Pdxkl1 Pyridoxal kinase in Rattus norvegicus

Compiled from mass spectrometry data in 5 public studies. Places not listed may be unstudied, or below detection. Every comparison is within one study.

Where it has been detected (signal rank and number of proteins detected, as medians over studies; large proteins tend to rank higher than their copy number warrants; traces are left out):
kidney  #1400 of 6200 (2 studies, 470 to 2400)
spinal cord  #1700 of 6700 (2 studies, 480 to 3000)
bone marrow mesenchymal stromal cells  #3600 of 7300 (1 study)

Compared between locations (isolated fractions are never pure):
lung vs kidney [Rattus norvegicus]: quantified only in kidney (n=4)
testis vs kidney [Rattus norvegicus]: quantified only in kidney (n=4)